Title: PE P-18:0_22:6

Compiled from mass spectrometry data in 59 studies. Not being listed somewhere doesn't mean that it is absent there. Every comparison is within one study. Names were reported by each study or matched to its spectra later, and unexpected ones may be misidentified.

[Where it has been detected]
liver (Mus musculus): 6 studies
blood plasma (Homo sapiens): 5 studies
blood plasma (Mus musculus): 4 studies
brain (Mus musculus): 3 studies
HEK293 cells (Homo sapiens): 2 studies
blood serum (Homo sapiens): 2 studies
heart (Mus musculus): 2 studies
ear skin (Mus musculus): 2 studies
blood serum (Mus musculus): 2 studies
right ventricle (Ovis aries): 2 studies
blood plasma (Canis lupus familiaris): 1 study
skeletal muscle (Danio rerio): 1 study
dried blood spots (Homo sapiens): 1 study
breast milk (Homo sapiens): 1 study
subcutaneous adipose tissue (Homo sapiens): 1 study
visceral adipose tissue (Homo sapiens): 1 study
MDA-MB-231 cells (Homo sapiens): 1 study
superior frontal grey matter (Homo sapiens): 1 study
superior frontal white matter (Homo sapiens): 1 study
superior parietal grey matter (Homo sapiens): 1 study
superior parietal white matter (Homo sapiens): 1 study
hippocampus (Homo sapiens): 1 study
umbilical cord blood plasma (Homo sapiens): 1 study
HCT116 spheroids (Homo sapiens): 1 study
HT-29 spheroids (Homo sapiens): 1 study
aortic valve (Homo sapiens): 1 study
U2OS cells (Homo sapiens): 1 study
MCF-7 cells (Homo sapiens): 1 study
T-47D cells (Homo sapiens): 1 study
A549 cells (Homo sapiens): 1 study
MIA PaCa-2 cells (Homo sapiens): 1 study
iPSC-derived microglia (Homo sapiens): 1 study
temporal cortex (Brodmann area 38) (Homo sapiens): 1 study
HAP1 cells (Homo sapiens): 1 study
HT-1080 cells (Homo sapiens): 1 study
microglia (Homo sapiens): 1 study
C2C12 cells (Mus musculus): 1 study
adrenal gland (Mus musculus): 1 study
brown adipose tissue (Mus musculus): 1 study
eye (Mus musculus): 1 study
kidney (Mus musculus): 1 study
skeletal muscle (Mus musculus): 1 study
small intestine (Mus musculus): 1 study
testis (Mus musculus): 1 study
white adipose tissue (Mus musculus): 1 study
bone marrow-derived macrophages (Mus musculus): 1 study
embryonic fibroblasts (Mus musculus): 1 study
lung airways (Mus musculus): 1 study
inguinal adipose tissue (Mus musculus): 1 study
perigonadal adipose tissue (Mus musculus): 1 study
heart ventricle (Mus musculus): 1 study
liver tumor (Mus musculus): 1 study
mPDAC1 cells (Mus musculus): 1 study
pancreatic tumor cancer cells (Mus musculus): 1 study
pancreatic cancer cells (Mus musculus): 1 study
cerebrum (Mus musculus): 1 study
microglia (Mus musculus): 1 study
CD8+ T cells (Mus musculus): 1 study
cortex (Mus musculus): 1 study
spleen (Myotis lucifugus): 1 study
spleen (Myotis lucifugus with Pseudogymnoascus destructans): 1 study
white adipose tissue (Myotis lucifugus): 1 study

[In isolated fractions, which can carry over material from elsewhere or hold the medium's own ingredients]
skeletal muscle, mitochondria (Homo sapiens): 1 study
heart, mitochondria (Mus musculus): 1 study
blood plasma, lipoprotein fractions (Mus musculus): 1 study
kidney cortex, mitochondria (Rattus norvegicus): 1 study

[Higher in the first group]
adipose tissue of wild-caught male Mozambique tilapia from Loskop Dam; pansteatitis vs healthy, in males: 2.7x (n=9)
blood plasma of 26-week-old female mice; alkylglycerol diet vs standard chow, in dilated cardiomyopathy: 2.4x (n=7)
blood plasma of 26-week-old male mice; alkylglycerol diet vs standard chow, in dilated cardiomyopathy: 2.7x (n=8)
bone marrow-derived macrophages from male C57BL/6J mice; TLR3 ligand (48 h) vs untreated: 2.7x (n=4)
bone marrow-derived macrophages from male C57BL/6J mice; TLR4 ligand (48 h) vs untreated: 2x (n=4)
bone marrow-derived macrophages from male C57BL/6J mice; TLR3 ligand (48 h) vs no ligand, both preloaded with acetylated LDL: 1.8x (n=4)
bone marrow-derived macrophages differentiated in culture from C57BL/6J mice; TLR3 ligand (24 h) vs untreated: 1.9x (n=4)
bone marrow-derived macrophages differentiated in culture from C57BL/6J mice; TLR4 ligand (24 h) vs untreated: 1.6x (n=4)
bone marrow-derived macrophages differentiated in culture from C57BL/6J mice; TLR3 ligand (48 h) vs untreated: 1.9x (n=4)
bone marrow-derived macrophages differentiated in culture from C57BL/6J mice; TLR4 ligand (48 h) vs untreated: 1.6x (n=4)
bone marrow-derived macrophages from C57BL/6J mice; TLR3 ligand (48 h) vs untreated, wild type: 2.2x (n=3)
bone marrow-derived macrophages from C57BL/6J mice; TLR4 ligand (48 h) vs untreated, wild type: 2x (n=4)
bone marrow-derived macrophages from C57BL/6J mice; TLR3 ligand (48 h) vs untreated: 2.1x (n=4)
bone marrow-derived macrophages from C57BL/6J mice; TLR4 ligand (48 h) vs untreated: 1.9x (n=4)
bone marrow-derived macrophages from C57BL/6J mice; TLR4 ligand (48 h) vs untreated, in MyD88 knockout: 1.5x (n=4)
bone marrow-derived macrophages from C57BL/6J mice, wild-type; interferon-beta vs untreated: 1.5x (n=4)
bone marrow-derived macrophages from C57BL/6J mice, wild-type; interferon-gamma vs untreated: 1.5x (n=4)
bone marrow-derived macrophages from C57BL/6J mice, wild-type; TLR3 ligand vs untreated: 2.5x (n=4)
bone marrow-derived macrophages from C57BL/6J mice, wild-type; TLR4 ligand plus interferon-gamma vs untreated: 2x (n=4)
activated splenic naive CD8+ T cells from male C57BL/6J mice, cultured with anti-CD3, anti-CD28 and IL-2 for 24 h; G6pd knockout vs G6pd control: 3x (n=3)
ventricles of 26-week-old female mice; alkylglycerol diet vs standard chow, in dilated cardiomyopathy: 1.8x (n=7)
ventricles of 26-week-old female mice; alkylglycerol diet vs standard chow, in non-transgenic mice: 2x (n=11)
ventricles of 26-week-old male mice; alkylglycerol diet vs standard chow, in dilated cardiomyopathy: 2x (n=8)
ventricles of 26-week-old male mice; alkylglycerol diet vs standard chow, in non-transgenic mice: 2x (n=7)
human MCF-7 breast cancer cells; giredestrant (7 days) vs DMSO: 1.7x (n=4)
human MCF-7 breast cancer cells; giredestrant (14 days) vs DMSO: 1.9x (n=4)
human MCF-7 breast cancer cells; giredestrant (1 nM, 7 days) vs DMSO: 2.5x (n=4)
human MCF-7 breast cancer cells; giredestrant plus palbociclib (7 days) vs DMSO: 2.5x (n=4)
human MDA-MB-231 breast cancer cells; radioresistant vs parental cells: 1.7x (n=5)
KrasG12D; Trp53-null mouse pancreatic ductal adenocarcinoma cells (mPDAC1) cultured in RPMI-1640; lipid-depleted vs lipid-replete serum, in RPMI: 1.9x (n=3)

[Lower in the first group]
human blood plasma; pancreatic cancer vs healthy: 3.1x (n=104)
serum of adult people; sepsis-induced indirect (extrapulmonary) ARDS vs healthy controls: 2.9x (n=30)
serum of adult people; sepsis-induced direct (pulmonary) ARDS vs healthy controls: 3.6x (n=30)
bone marrow-derived macrophages from C57BL/6J mice, IFNAR knockout; TLR4 ligand vs untreated, in IFNAR knockout cells: 1.7x (n=4)
liver of female humanized PPARa mice; PFOA vs vehicle: 1.6x (n=6)
liver of male humanized PPARa mice; PFOA vs vehicle: 1.6x (n=5)